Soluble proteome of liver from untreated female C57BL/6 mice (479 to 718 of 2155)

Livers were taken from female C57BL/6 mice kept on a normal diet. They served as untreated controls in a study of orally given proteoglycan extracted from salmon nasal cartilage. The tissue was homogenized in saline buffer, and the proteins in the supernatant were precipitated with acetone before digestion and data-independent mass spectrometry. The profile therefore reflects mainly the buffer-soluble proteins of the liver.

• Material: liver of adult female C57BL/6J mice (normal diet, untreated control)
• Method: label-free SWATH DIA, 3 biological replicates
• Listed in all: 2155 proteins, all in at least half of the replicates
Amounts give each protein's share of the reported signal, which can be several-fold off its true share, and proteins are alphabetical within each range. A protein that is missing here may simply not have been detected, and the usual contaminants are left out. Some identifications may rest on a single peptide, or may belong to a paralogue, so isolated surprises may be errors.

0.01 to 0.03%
• Acadl
• Acads
• Aco2
• Acot7
• Acox1
• Acsm1
• Acsm5
• Adh5
• Adprs
• Aga
• Ahsg
• Akr1c13
• Aldh1a7
• Aldh2
• Aldh9a1
• Amacr
• Anxa6
• Apex1
• Apoa1
• Aprt
• Arfip1
• Arl3
• Arpc4
• Atp5me
• Auh
• Bbox1
• Bola1
• Bola2
• Bola3
• Btf3
• C1qbp
• C3
• Ca5a
• Cachd1
• Calu
• Casp6
• Cbr4
• Cbx3
• Ccdc124
• Ccs
• Cct5
• Ces2e
• Ces3b
• Cfl2
• Chmp4b
• Chrac1
• Clybl
• Cmpk1
• Cnpy3
• Coa7
• Comt
• Cp
• Cpsf6
• Ctbs
• Ctsl
• Cttn
• Cyct
• Czib
• Dctpp1
• Ddi2
• Ddx39b
• Denr
• Dld
• Dpysl2
• Dtd1
• Dynlrb1
• Eef1a2
• Efhd2
• Eif1
• Eif1a
• Eif1ax
• Eif4a2
• Eif4a3
• Eif6
• Endog
• Etfa
• Fabp4
• Fahd2a
• Fgg
• Fkbp4
• Fus
• Gaa
• Galns
• Gatd1
• Glrx5
• Gm4952
• Gnpnat1
• Got2
• Gpt
• Grn
• Hao1
• Hebp1
• Hexa
• Hint2
• Hnrnpa1
• Hnrnpc
• Hnrnpu
• Hsd17b10
• Hsd17b8
• Hyou1
• Iah1
• Ifi35
• Igfbp4
• Ighg1
• Igkc
• Iscu
• Isg15
• Kars1
• Kyat1
• Kyat3
• Lamp1
• Lamtor5
• Lgmn
• Lhpp
• Lipa
• Lonp1
• Lrpap1
• Lsm2
• Lsm6
• Lyz2
• Magoh/Magohb
• Man2b2
• Mcee
• Mdp1
• Me1
• Mecr
• Mien1
• Mocs2
• Mrpl12
• Msrb1
• Mtap
• Mup20
• Nacad
• Naprt
• Ndufs4
• Ndufs5
• Ndufv1
• Ndufv3
• Nedd8
• Nhlrc3
• Nop10
• Nucb1
• Nudc
• Nudt21
• Orm1
• Pabpn1
• Pcnp
• Pcyt2
• Pdia3
• Pdlim1
• Pepd
• Pex39
• Pfdn1
• Pfdn2
• Pfkl
• Pfn1
• Pgghg
• Pgp
• Phyhd1
• Pipox
• Pla2g15
• Plbd1
• Plbd2
• Pld3
• Pld4
• Pnp
• Ppm1b
• Ppp1ca
• Prep
• Psma2
• Psmb10
• Psmb5
• Psmb8
• Psmd4
• Psmd9
• Ptges3
• Pura
• Pym1
• Rab7a
• Rbks
• Rbm8a
• Rexo2
• Rfk
• Rpe
• Rpl10a
• Rpl11
• Rpl13
• Rpl18
• Rpl27
• Rpl34
• Rpl35
• Rpl38
• Rpl4
• Rpl6
• Rpl7
• Rpl7a
• Rplp1
• Rps14
• Rps15a
• Rps16
• Rps25
• Rps26
• Rps5
• Rps6
• S100a1
• S100a11
• S100a6
• S100a9
• Sbds
• Scpep1
• Scrn3
• Sdf2l1
• Serpina3k
• Sf1
• Sh3bgrl3
• Snrpd1
• Snrpd2
• Snrpg
• Snu13
• Sod3
• Srp9
• Srrm2
• Srsf5
• Sucla2
• Svbp
• Tcea1
• Timm9
• Tma7
• Tpp1
• Tpt1
• Trmt112
• Tsr2
• Ube2l3
• Ube2v2
• Ufm1
• Urah
• Uroc1
• Ywhag
• Znf207
• Znf706